# Cavia porcellus CDH1 (Uncharacterized protein)

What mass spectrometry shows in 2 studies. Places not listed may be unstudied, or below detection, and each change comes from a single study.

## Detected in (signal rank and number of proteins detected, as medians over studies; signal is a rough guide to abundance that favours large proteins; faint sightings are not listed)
- cochlea  #800 of 1300 (1 study)
- choroid  #3300 of 6700 (1 study)
- sclera  #3800 of 6100 (1 study)